== Pip5k1c (Phosphatidylinositol 4-phosphate 5-kinase type-1 gamma) in Rattus norvegicus ==

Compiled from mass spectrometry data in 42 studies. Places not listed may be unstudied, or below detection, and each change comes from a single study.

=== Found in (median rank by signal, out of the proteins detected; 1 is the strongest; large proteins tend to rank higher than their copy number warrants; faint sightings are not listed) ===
- medial amygdala  no. 460 of 4500 (1 study)
- neocortex  no. 540 of 3300 (1 study)
- lateral septum  no. 650 of 3800 (1 study)
- hippocampus  no. 750 of 4200 (10 studies, middle half 650 to 800)
- frontal cortex  no. 890 of 5800 (2 studies, 510 to 1300)
- cerebellum molecular layer  no. 840 of 5100 (1 study)
- medial prefrontal cortex  no. 850 of 4500 (1 study)
- cerebral cortex  no. 920 of 3900 (1 study)
- cerebellar white matter  no. 1100 of 4900 (1 study)
- brain  no. 1000 of 3000 (8 studies, middle half 840 to 1200)
- spinal cord  no. 1400 of 5500 (4 studies, 960 to 3400)
- nucleus accumbens  no. 1800 of 5900 (2 studies, 1300 to 2400)
- visual cortex  no. 1200 of 1900 (1 study)
- INS-1 832/13 cells  no. 1800 of 3200 (1 study)
- trigeminal ganglion  no. 2200 of 4800 (1 study)
- cortical neurons  no. 2300 of 4700 (1 study)
- neurointermediate lobe of pituitary  no. 3000 of 7400 (2 studies, 2200 to 3700)
- bone marrow mesenchymal stromal cells  no. 3200 of 7300 (1 study)
- INS-1E cells  no. 4300 of 10000 (1 study)
- glomerulus  no. 3600 of 6200 (1 study)

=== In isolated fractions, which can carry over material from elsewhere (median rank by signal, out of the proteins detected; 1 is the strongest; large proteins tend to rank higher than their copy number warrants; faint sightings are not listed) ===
- frontal cortex, synaptosomes  no. 520 of 6700 (1 study)
- hippocampus, synaptoneurosomes  no. 700 of 3800 (1 study)
- striatum, membranes  no. 640 of 2400 (1 study)

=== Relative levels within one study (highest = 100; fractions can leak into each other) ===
- brain 100, lung 7, spleen 6, testis 3, down to kidney 3
- fractions of INS-1E cells: cytoplasm 100, whole 41, membranes 15, nucleus 14

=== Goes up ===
- membrane-enriched fraction of rat L6 myoblast cell line differentiated into myotubes | 3 days of differentiation vs undifferentiated myoblasts | 1.3-fold (n=3)

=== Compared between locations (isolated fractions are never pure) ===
- Rattus norvegicus brain | synaptic vesicle fraction vs synaptosome fraction | 3.1-fold lower (n=3)
- Rattus norvegicus | brain vs liver | quantified only in brain (n=3)
- Rattus norvegicus INS-1E cells | cytoplasm vs total lysate | 1.8-fold higher (n=3)
- Rattus norvegicus INS-1E cells | membrane fraction vs total lysate | 3.2-fold lower (n=3)
- Rattus norvegicus INS-1E cells | nucleus vs total lysate | 3.1-fold lower (n=3)